## C01G8.1, Uncharacterized protein in Caenorhabditis elegans

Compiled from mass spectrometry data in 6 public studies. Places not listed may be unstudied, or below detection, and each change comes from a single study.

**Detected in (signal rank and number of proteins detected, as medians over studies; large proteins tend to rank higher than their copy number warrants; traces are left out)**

whole organism — no. 1400 of 4500 (3 studies, 1300 to 2200)
young adult — no. 3300 of 5400 (1 study)
whole body — no. 3300 of 5100 (2 studies, 3000 to 3500)

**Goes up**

cisplatin (300 ug/ml, 6 h) vs untreated, in sek-1 mutants [1-day-old adult Caenorhabditis elegans sek-1 mutant worms]: 1.6-fold (n=4)

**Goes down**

metformin (100 mM) vs untreated, in wild-type worms [whole wild-type Caenorhabditis elegans worms grown on E. coli]: 2.2-fold (n=3)